rps17, 30S ribosomal protein S17, Haloferax volcanii

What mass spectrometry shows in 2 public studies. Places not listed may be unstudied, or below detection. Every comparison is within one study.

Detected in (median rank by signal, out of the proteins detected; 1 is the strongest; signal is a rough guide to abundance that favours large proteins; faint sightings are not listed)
• cultured cells [no. 21 of 2200 (1 study)]

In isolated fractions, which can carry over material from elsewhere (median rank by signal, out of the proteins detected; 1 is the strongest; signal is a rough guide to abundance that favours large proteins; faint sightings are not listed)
• cultured cells, membranes [no. 62 of 2200 (1 study)]
• cultured cells, soluble fraction [no. 220 of 2200 (1 study)]